C01H6.4 – Flavin-containing monooxygenase in Caenorhabditis elegans

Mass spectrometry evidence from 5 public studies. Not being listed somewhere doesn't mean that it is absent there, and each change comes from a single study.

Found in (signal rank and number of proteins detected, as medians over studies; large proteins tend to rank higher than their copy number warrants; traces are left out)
- whole organism [rank 3300 of 5100 (2 studies, 3200 to 3400)]
- whole animal [rank 3900 of 6000 (1 study)]

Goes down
- UV-B (60 mJ/cm2, 6 h) vs mock treatment — whole L1 larvae of Caenorhabditis elegans (wild type N2) — 1.5-fold (n=5)
- ncl-1 RNAi vs control RNAi at adult day 12 — whole adult Caenorhabditis elegans worms fed E. coli HT115 — 1.9-fold (n=5)
- adult day 12 vs adult day 2, both control RNAi — whole adult Caenorhabditis elegans worms fed E. coli HT115 — 3.6-fold (n=5)